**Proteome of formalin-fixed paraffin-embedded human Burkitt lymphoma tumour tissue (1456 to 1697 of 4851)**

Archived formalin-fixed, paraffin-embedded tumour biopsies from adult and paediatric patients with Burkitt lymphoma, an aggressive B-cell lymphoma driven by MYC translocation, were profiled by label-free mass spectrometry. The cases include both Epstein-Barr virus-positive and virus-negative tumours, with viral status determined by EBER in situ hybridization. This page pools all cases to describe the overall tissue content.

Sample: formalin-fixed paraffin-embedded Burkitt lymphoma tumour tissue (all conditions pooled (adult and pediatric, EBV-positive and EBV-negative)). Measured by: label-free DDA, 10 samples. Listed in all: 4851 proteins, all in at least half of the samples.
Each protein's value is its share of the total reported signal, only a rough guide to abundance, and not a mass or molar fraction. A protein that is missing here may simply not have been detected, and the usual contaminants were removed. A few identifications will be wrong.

| symbol | accession | name | share (ppm) | detected in |
| --- | --- | --- | --- | --- |
| MRPL49 | Q13405 | Large ribosomal subunit protein mL49 | 88 | 10/10 |
| SEPTIN1 | Q8WYJ6 | Septin-1 | 88 | 10/10 |
| TPX2 | Q9ULW0 | Targeting protein for Xklp2 | 88 | 10/10 |
| DRG2 | P55039 | Developmentally-regulated GTP-binding protein 2 | 88 | 10/10 |
| NUP88 | Q99567 | Nuclear pore complex protein Nup88 | 88 | 10/10 |
| CA2 | P00918 | Carbonic anhydrase 2 | 88 | 10/10 |
| KPNA6 | O60684 | Importin subunit alpha-7 | 88 | 10/10 |
| NUP107 | P57740 | Nuclear pore complex protein Nup107 | 88 | 10/10 |
| PRELP | P51888 | Prolargin | 88 | 10/10 |
| SNX5 | Q9Y5X3 | Sorting nexin-5 | 88 | 10/10 |
| RBM34 | P42696 | RNA-binding protein 34 | 88 | 10/10 |
| GM2A | P17900 | Ganglioside GM2 activator | 87 | 10/10 |
| ATM | Q13315 | Serine-protein kinase ATM | 87 | 10/10 |
| ZNF207 | O43670 | BUB3-interacting and GLEBS motif-containing protein ZNF207 | 87 | 10/10 |
| ADD1 | P35611 | Alpha-adducin | 87 | 10/10 |
| EIF2B5 | Q13144 | Translation initiation factor eIF2B subunit epsilon | 87 | 10/10 |
| UBA6 | A0AVT1 | Ubiquitin-like modifier-activating enzyme 6 | 87 | 10/10 |
| ITIH4 | Q14624 | Inter-alpha-trypsin inhibitor heavy chain H4 | 87 | 10/10 |
| LAS1L | Q9Y4W2 | Ribosomal biogenesis protein LAS1L | 87 | 10/10 |
| IST1 | P53990 | IST1 homolog | 87 | 10/10 |
| OXCT1 | P55809 | Succinyl-CoA:3-ketoacid coenzyme A transferase 1, mitochondrial | 87 | 10/10 |
| CSTF2 | P33240 | Cleavage stimulation factor subunit 2 | 87 | 10/10 |
| PPP1R7 | Q15435 | Protein phosphatase 1 regulatory subunit 7 | 87 | 10/10 |
| PELP1 | Q8IZL8 | Proline-, glutamic acid- and leucine-rich protein 1 | 86 | 10/10 |
| PRKCD | Q05655 | Protein kinase C delta type | 86 | 10/10 |
| SLC25A12 | O75746 | Electrogenic aspartate/glutamate antiporter SLC25A12, mitochondrial | 86 | 10/10 |
| TUBB3 | Q13509 | Tubulin beta-3 chain | 86 | 10/10 |
| ECHS1 | P30084 | Enoyl-CoA hydratase, mitochondrial | 86 | 10/10 |
| MYH14 | Q7Z406 | Myosin-14 | 86 | 10/10 |
| MOB1A | Q9H8S9 | MOB kinase activator 1A | 86 | 10/10 |
| DDX47 | Q9H0S4 | Probable ATP-dependent RNA helicase DDX47 | 86 | 10/10 |
| WASF2 | Q9Y6W5 | Actin-binding protein WASF2 | 86 | 10/10 |
| NOP14 | P78316 | Nucleolar protein 14 | 85 | 10/10 |
| CGGBP1 | Q9UFW8 | CGG triplet repeat-binding protein 1 | 85 | 10/10 |
| SNX29P2 | Q8IUI4 | Putative protein SNX29P2 | 85 | 10/10 |
| SEC61B | P60468 | Protein transport protein Sec61 subunit beta | 85 | 10/10 |
| U2AF1 | Q01081 | Splicing factor U2AF 35 kDa subunit | 85 | 10/10 |
| PWP2 | Q15269 | Periodic tryptophan protein 2 homolog | 85 | 10/10 |
| MICAL1 | Q8TDZ2 | [F-actin]-monooxygenase MICAL1 | 85 | 10/10 |
| NDUFS8 | O00217 | NADH dehydrogenase [ubiquinone] iron-sulfur protein 8, mitochondrial | 85 | 10/10 |
| SRM | P19623 | Spermidine synthase | 85 | 10/10 |
| UQCRH | P07919 | Cytochrome b-c1 complex subunit 6, mitochondrial | 85 | 10/10 |
| RFC3 | P40938 | Replication factor C subunit 3 | 85 | 10/10 |
| UBAP2L | Q14157 | Ubiquitin-associated protein 2-like | 84 | 10/10 |
| FXR1 | P51114 | RNA-binding protein FXR1 | 84 | 10/10 |
| SMC6 | Q96SB8 | Structural maintenance of chromosomes protein 6 | 84 | 10/10 |
| EIF4A2 | Q14240 | Eukaryotic initiation factor 4A-II | 84 | 10/10 |
| UTP4 | Q969X6 | U3 small nucleolar RNA-associated protein 4 homolog | 84 | 10/10 |
| VWF | P04275 | von Willebrand factor | 84 | 10/10 |
| S100A11 | P31949 | Protein S100-A11 | 84 | 10/10 |
| TXNDC17 | Q9BRA2 | Thioredoxin domain-containing protein 17 | 84 | 10/10 |
| CHMP4A | Q9BY43 | Charged multivesicular body protein 4a | 84 | 10/10 |
| BCCIP | Q9P287 | BRCA2 and CDKN1A-interacting protein | 84 | 10/10 |
| ALDH6A1 | Q02252 | Methylmalonate-semialdehyde/malonate-semialdehyde dehydrogenase [acylating], mitochondrial | 83 | 10/10 |
| NOL6 | Q9H6R4 | Nucleolar protein 6 | 83 | 10/10 |
| SCPEP1 | Q9HB40 | Retinoid-inducible serine carboxypeptidase | 83 | 10/10 |
| EEFSEC | P57772 | Selenocysteine-specific elongation factor | 83 | 10/10 |
| WRNIP1 | Q96S55 | ATPase WRNIP1 | 83 | 10/10 |
| FSCN1 | Q16658 | Fascin | 83 | 10/10 |
| BRD1 | O95696 | Bromodomain-containing protein 1 | 83 | 10/10 |
| AP2A1 | O95782 | AP-2 complex subunit alpha-1 | 83 | 10/10 |
| IDH3B | O43837 | Isocitrate dehydrogenase [NAD] subunit beta, mitochondrial | 83 | 10/10 |
| EML4 | Q9HC35 | Echinoderm microtubule-associated protein-like 4 | 83 | 10/10 |
| PRICKLE1 | Q96MT3 | Prickle-like protein 1 | 83 | 10/10 |
| OSTF1 | Q92882 | Osteoclast-stimulating factor 1 | 82 | 10/10 |
| RABGGTA | Q92696 | Geranylgeranyl transferase type-2 subunit alpha | 82 | 10/10 |
| CD163L1 | Q9NR16 | Scavenger receptor cysteine-rich type 1 protein M160 | 82 | 10/10 |
| EEA1 | Q15075 | Early endosome antigen 1 | 82 | 10/10 |
| STOML2 | Q9UJZ1 | Stomatin-like protein 2, mitochondrial | 82 | 10/10 |
| LEMD2 | Q8NC56 | LEM domain-containing protein 2 | 82 | 10/10 |
| GC | P02774 | Vitamin D-binding protein | 82 | 10/10 |
| CNP | P09543 | 2',3'-cyclic-nucleotide 3'-phosphodiesterase | 82 | 10/10 |
| TFAM | Q00059 | Transcription factor A, mitochondrial | 81 | 10/10 |
| PLD3 | Q8IV08 | 5'-3' exonuclease PLD3 | 81 | 10/10 |
| NEK9 | Q8TD19 | Serine/threonine-protein kinase Nek9 | 81 | 10/10 |
| SNRPC | P09234 | U1 small nuclear ribonucleoprotein C | 81 | 10/10 |
| CCDC88A | Q3V6T2 | Girdin | 81 | 10/10 |
| RPRD1B | Q9NQG5 | Regulation of nuclear pre-mRNA domain-containing protein 1B | 81 | 10/10 |
| VAPB | O95292 | Vesicle-associated membrane protein-associated protein B/C | 81 | 10/10 |
| TMEM131L | A2VDJ0 | Transmembrane protein 131-like | 81 | 10/10 |
| MPST | P25325 | 3-mercaptopyruvate sulfurtransferase | 81 | 10/10 |
| RAB8A | P61006 | Ras-related protein Rab-8A | 81 | 10/10 |
| LAMP1 | P11279 | Lysosome-associated membrane glycoprotein 1 | 81 | 10/10 |
| DYNC1I2 | Q13409 | Cytoplasmic dynein 1 intermediate chain 2 | 81 | 10/10 |
| ZBTB8OS | Q8IWT0 | Protein archease | 81 | 10/10 |
| SULT1A1 | P50225 | Sulfotransferase 1A1 | 81 | 10/10 |
| TIAL1 | Q01085 | Nucleolysin TIAR | 81 | 10/10 |
| CLIC4 | Q9Y696 | Chloride intracellular channel protein 4 | 81 | 10/10 |
| LAMA4 | Q16363 | Laminin subunit alpha-4 | 81 | 10/10 |
| CDK2 | P24941 | Cyclin-dependent kinase 2 | 81 | 10/10 |
| GATAD2A | Q86YP4 | Transcriptional repressor p66-alpha | 80 | 10/10 |
| NT5C2 | P49902 | Cytosolic purine 5'-nucleotidase | 80 | 10/10 |
| DDX54 | Q8TDD1 | ATP-dependent RNA helicase DDX54 | 80 | 10/10 |
| NHERF1 | O14745 | Na(+)/H(+) exchange regulatory cofactor NHE-RF1 | 80 | 10/10 |
| ARHGAP45 | Q92619 | Rho GTPase-activating protein 45 | 80 | 10/10 |
| MTAP | Q13126 | S-methyl-5'-thioadenosine phosphorylase | 80 | 10/10 |
| MYH10 | P35580 | Myosin-10 | 80 | 10/10 |
| ABHD16A | O95870 | Phosphatidylserine lipase ABHD16A | 80 | 10/10 |
| TOMM20 | Q15388 | Mitochondrial import receptor subunit TOM20 homolog | 80 | 10/10 |
| MACROH2A2 | Q9P0M6 | Core histone macro-H2A.2 | 80 | 10/10 |
| BASP1 | P80723 | Brain acid soluble protein 1 | 80 | 10/10 |
| SERF2 | P84101 | Small EDRK-rich factor 2 | 80 | 10/10 |
| NUCKS1 | Q9H1E3 | Nuclear ubiquitous casein and cyclin-dependent kinase substrate 1 | 80 | 10/10 |
| HLA-DQB1 | P01920 | HLA class II histocompatibility antigen, DQ beta 1 chain | 79 | 10/10 |
| LSM6 | P62312 | U6 snRNA-associated Sm-like protein LSm6 | 79 | 10/10 |
| BAX | Q07812 | Apoptosis regulator BAX | 79 | 10/10 |
| PPIL1 | Q9Y3C6 | Peptidyl-prolyl cis-trans isomerase-like 1 | 79 | 10/10 |
| CUX1 | P39880 | Homeobox protein cut-like 1 | 79 | 10/10 |
| DIAPH1 | O60610 | Protein diaphanous homolog 1 | 79 | 10/10 |
| DDX39A | O00148 | ATP-dependent RNA helicase DDX39A | 79 | 10/10 |
| ACAD9 | Q9H845 | Complex I assembly factor ACAD9, mitochondrial | 79 | 10/10 |
| CDC20 | Q12834 | Cell division cycle protein 20 homolog | 79 | 10/10 |
| TNKS1BP1 | Q9C0C2 | 182 kDa tankyrase-1-binding protein | 79 | 10/10 |
| CEBPZ | Q03701 | CCAAT/enhancer-binding protein zeta | 79 | 10/10 |
| DNAJC13 | O75165 | DnaJ homolog subfamily C member 13 | 79 | 10/10 |
| LSM7 | Q9UK45 | U6 snRNA-associated Sm-like protein LSm7 | 79 | 10/10 |
| SEC23IP | Q9Y6Y8 | SEC23-interacting protein | 79 | 10/10 |
| NDUFAF4 | Q9P032 | NADH dehydrogenase [ubiquinone] 1 alpha subcomplex assembly factor 4 | 79 | 10/10 |
| PAFAH1B2 | P68402 | Platelet-activating factor acetylhydrolase IB subunit alpha2 | 78 | 10/10 |
| ITGA1 | P56199 | Integrin alpha-1 | 78 | 10/10 |
| NES | P48681 | Nestin | 78 | 10/10 |
| PSMD5 | Q16401 | 26S proteasome non-ATPase regulatory subunit 5 | 78 | 10/10 |
| TGFB1I1 | O43294 | Transforming growth factor beta-1-induced transcript 1 protein | 78 | 10/10 |
| USP39 | Q53GS9 | Ubiquitin carboxyl-terminal hydrolase 39 | 78 | 10/10 |
| TOMM40 | O96008 | Mitochondrial import receptor subunit TOM40 homolog | 78 | 10/10 |
| IPO7 | O95373 | Importin-7 | 77 | 10/10 |
| ARF6 | P62330 | ADP-ribosylation factor 6 | 77 | 10/10 |
| TERF2 | Q15554 | Telomeric repeat-binding factor 2 | 77 | 10/10 |
| RBM15 | Q96T37 | RNA-binding protein 15 | 77 | 10/10 |
| SNRPB2 | P08579 | U2 small nuclear ribonucleoprotein B'' | 77 | 10/10 |
| DPP3 | Q9NY33 | Dipeptidyl peptidase 3 | 77 | 10/10 |
| PALLD | Q8WX93 | Palladin | 77 | 10/10 |
| NOB1 | Q9ULX3 | RNA-binding protein NOB1 | 77 | 10/10 |
| MTCH2 | Q9Y6C9 | Mitochondrial carrier homolog 2 | 77 | 10/10 |
| PACSIN2 | Q9UNF0 | Protein kinase C and casein kinase substrate in neurons protein 2 | 77 | 10/10 |
| SACM1L | Q9NTJ5 | Phosphatidylinositol-3-phosphatase SAC1 | 77 | 10/10 |
| NBN | O60934 | Nibrin | 77 | 10/10 |
| ACP1 | P24666 | Low molecular weight phosphotyrosine protein phosphatase | 77 | 10/10 |
| EHD3 | Q9NZN3 | EH domain-containing protein 3 | 77 | 10/10 |
| SMARCB1 | Q12824 | SWI/SNF-related matrix-associated actin-dependent regulator of chromatin subfamily B member 1 | 77 | 10/10 |
| THUMPD3 | Q9BV44 | tRNA (guanine(6)-N(2))-methyltransferase THUMP3 | 76 | 10/10 |
| CPT1A | P50416 | Carnitine O-palmitoyltransferase 1, liver isoform | 76 | 10/10 |
| CMPK1 | P30085 | UMP-CMP kinase | 76 | 10/10 |
| LRRFIP1 | Q32MZ4 | Leucine-rich repeat flightless-interacting protein 1 | 76 | 10/10 |
| C9 | P02748 | Complement component C9 | 76 | 10/10 |
| MZB1 | Q8WU39 | Marginal zone B- and B1-cell-specific protein | 76 | 10/10 |
| CHD1L | Q86WJ1 | Chromodomain-helicase-DNA-binding protein 1-like | 75 | 10/10 |
| PHF8 | Q9UPP1 | Histone lysine demethylase PHF8 | 75 | 10/10 |
| CHAMP1 | Q96JM3 | Chromosome alignment-maintaining phosphoprotein 1 | 75 | 10/10 |
| PRPSAP2 | O60256 | Phosphoribosyl pyrophosphate synthase-associated protein 2 | 75 | 10/10 |
| NME2 | P22392 | Nucleoside diphosphate kinase B | 75 | 10/10 |
| SNX2 | O60749 | Sorting nexin-2 | 75 | 10/10 |
| RAB3GAP2 | Q9H2M9 | Rab3 GTPase-activating protein non-catalytic subunit | 75 | 10/10 |
| TBC1D10C | Q8IV04 | Carabin | 75 | 10/10 |
| MRPL16 | Q9NX20 | Large ribosomal subunit protein uL16m | 75 | 10/10 |
| PYGL | P06737 | Glycogen phosphorylase, liver form | 75 | 10/10 |
| STK4 | Q13043 | Serine/threonine-protein kinase 4 | 75 | 10/10 |
| COPE | O14579 | Coatomer subunit epsilon | 75 | 10/10 |
| CLINT1 | Q14677 | Clathrin interactor 1 | 75 | 10/10 |
| GATM | P50440 | Glycine amidinotransferase, mitochondrial | 75 | 10/10 |
| ELP3 | Q9H9T3 | Elongator complex protein 3 | 75 | 10/10 |
| TBC1D15 | Q8TC07 | TBC1 domain family member 15 | 74 | 10/10 |
| LIG3 | P49916 | DNA ligase 3 | 74 | 10/10 |
| PMVK | Q15126 | Phosphomevalonate kinase | 74 | 10/10 |
| TYMS | P04818 | Thymidylate synthase | 74 | 10/10 |
| SUGT1 | Q9Y2Z0 | Protein SGT1 homolog | 74 | 10/10 |
| TRIM22 | Q8IYM9 | E3 ubiquitin-protein ligase TRIM22 | 74 | 10/10 |
| EPS15L1 | Q9UBC2 | Epidermal growth factor receptor substrate 15-like 1 | 74 | 10/10 |
| SMARCD2 | Q92925 | SWI/SNF-related matrix-associated actin-dependent regulator of chromatin subfamily D member 2 | 74 | 10/10 |
| MRPL12 | P52815 | Large ribosomal subunit protein bL12m | 73 | 10/10 |
| KIF22 | Q14807 | Kinesin-like protein KIF22 | 73 | 10/10 |
| EXOC4 | Q96A65 | Exocyst complex component 4 | 73 | 10/10 |
| PPP2R2A | P63151 | Serine/threonine-protein phosphatase 2A 55 kDa regulatory subunit B alpha isoform | 73 | 10/10 |
| SNW1 | Q13573 | SNW domain-containing protein 1 | 73 | 10/10 |
| ARHGEF6 | Q15052 | Rho guanine nucleotide exchange factor 6 | 73 | 10/10 |
| TFG | Q92734 | Protein TFG | 73 | 10/10 |
| GALE | Q14376 | UDP-glucose 4-epimerase | 73 | 10/10 |
| CAB39 | Q9Y376 | Calcium-binding protein 39 | 73 | 10/10 |
| EXOSC6 | Q5RKV6 | Exosome complex component MTR3 | 73 | 10/10 |
| PLSCR1 | O15162 | Phospholipid scramblase 1 | 73 | 10/10 |
| F13A1 | P00488 | Coagulation factor XIII A chain | 72 | 10/10 |
| CPSF2 | Q9P2I0 | Cleavage and polyadenylation specificity factor subunit 2 | 72 | 10/10 |
| MDC1 | Q14676 | Mediator of DNA damage checkpoint protein 1 | 72 | 10/10 |
| YWHAG | P61981 | 14-3-3 protein gamma | 72 | 10/10 |
| PTP4A2 | Q12974 | Protein tyrosine phosphatase type IVA 2 | 72 | 10/10 |
| HSD17B12 | Q53GQ0 | Very-long-chain 3-oxoacyl-CoA reductase | 72 | 10/10 |
| H1-10 | Q92522 | Histone H1.10 | 72 | 10/10 |
| BRI3BP | Q8WY22 | BRI3-binding protein | 71 | 10/10 |
| GEMIN2 | O14893 | Gem-associated protein 2 | 71 | 10/10 |
| SUN2 | Q9UH99 | SUN domain-containing protein 2 | 71 | 10/10 |
| NUP133 | Q8WUM0 | Nuclear pore complex protein Nup133 | 71 | 10/10 |
| PLPBP | O94903 | Pyridoxal phosphate homeostasis protein | 71 | 10/10 |
| SKP1 | P63208 | S-phase kinase-associated protein 1 | 71 | 10/10 |
| BPTF | Q12830 | Nucleosome-remodeling factor subunit BPTF | 71 | 10/10 |
| ZFR | Q96KR1 | Zinc finger RNA-binding protein | 71 | 10/10 |
| DNAJB11 | Q9UBS4 | DnaJ homolog subfamily B member 11 | 71 | 10/10 |
| GLIPR2 | Q9H4G4 | Golgi-associated plant pathogenesis-related protein 1 | 71 | 10/10 |
| ANXA3 | P12429 | Annexin A3 | 71 | 10/10 |
| ALDOC | P09972 | Fructose-bisphosphate aldolase C | 71 | 10/10 |
| VCAN | P13611 | Versican core protein | 71 | 10/10 |
| TRMT112 | Q9UI30 | Multifunctional methyltransferase subunit TRM112-like protein | 70 | 10/10 |
| RAE1 | P78406 | mRNA export factor RAE1 | 70 | 10/10 |
| PPP2R5C | Q13362 | Serine/threonine-protein phosphatase 2A 56 kDa regulatory subunit gamma isoform | 70 | 10/10 |
| CYP27A1 | Q02318 | Sterol 26-hydroxylase, mitochondrial | 70 | 10/10 |
| AOC3 | Q16853 | Amine oxidase [copper-containing] 3 | 70 | 10/10 |
| UQCRB | P14927 | Cytochrome b-c1 complex subunit 7 | 70 | 10/10 |
| ANKFY1 | Q9P2R3 | Rabankyrin-5 | 70 | 10/10 |
| SAR1B | Q9Y6B6 | Small COPII coat GTPase SAR1B | 70 | 10/10 |
| IGF2R | P11717 | Cation-independent mannose-6-phosphate receptor | 70 | 10/10 |
| AHCTF1 | Q8WYP5 | Protein ELYS | 70 | 10/10 |
| STK17B | O94768 | Serine/threonine-protein kinase 17B | 70 | 10/10 |
| BAG2 | O95816 | BAG family molecular chaperone regulator 2 | 69 | 10/10 |
| BSG | P35613 | Basigin | 69 | 10/10 |
| PSMD14 | O00487 | 26S proteasome non-ATPase regulatory subunit 14 | 69 | 10/10 |
| FLII | Q13045 | Protein flightless-1 homolog | 69 | 10/10 |
| ECI1 | P42126 | Enoyl-CoA delta isomerase 1, mitochondrial | 69 | 10/10 |
| OAS3 | Q9Y6K5 | 2'-5'-oligoadenylate synthase 3 | 69 | 10/10 |
| APOH | P02749 | Beta-2-glycoprotein 1 | 69 | 10/10 |
| ADD3 | Q9UEY8 | Gamma-adducin | 69 | 10/10 |
| SPAG9 | O60271 | C-Jun-amino-terminal kinase-interacting protein 4 | 69 | 10/10 |
| CD2AP | Q9Y5K6 | CD2-associated protein | 69 | 10/10 |
| A1BG | P04217 | Alpha-1B-glycoprotein | 69 | 10/10 |
| ELANE | P08246 | Neutrophil elastase | 69 | 10/10 |
| GPS1 | Q13098 | COP9 signalosome complex subunit 1 | 69 | 10/10 |
| GSS | P48637 | Glutathione synthetase | 68 | 10/10 |
| SNRPF | P62306 | Small nuclear ribonucleoprotein F | 68 | 10/10 |
| TNXB | P22105 | Tenascin-X | 68 | 10/10 |
| SUPT6H | Q7KZ85 | Transcription elongation factor SPT6 | 68 | 10/10 |
| ERCC6L | Q2NKX8 | DNA excision repair protein ERCC-6-like | 68 | 10/10 |
| CCDC88B | A6NC98 | Coiled-coil domain-containing protein 88B | 68 | 10/10 |
| HACD3 | Q9P035 | Very-long-chain (3R)-3-hydroxyacyl-CoA dehydratase 3 | 68 | 10/10 |
| STRN | O43815 | Striatin | 68 | 10/10 |
| FAM98B | Q52LJ0 | Protein FAM98B | 68 | 10/10 |
| PHF5A | Q7RTV0 | PHD finger-like domain-containing protein 5A | 68 | 10/10 |
| DERL1 | Q9BUN8 | Derlin-1 | 68 | 10/10 |
| PLIN4 | Q96Q06 | Perilipin-4 | 68 | 7/10 |
| TXNL1 | O43396 | Thioredoxin-like protein 1 | 68 | 10/10 |
| IK | Q13123 | Protein Red | 68 | 10/10 |
| EHMT2 | Q96KQ7 | Histone-lysine N-methyltransferase EHMT2 | 68 | 10/10 |
| CSNK1A1 | P48729 | Casein kinase I isoform alpha | 68 | 10/10 |
| HM13 | Q8TCT9 | Signal peptide peptidase | 68 | 10/10 |
| WDR33 | Q9C0J8 | pre-mRNA 3' end processing protein WDR33 | 68 | 10/10 |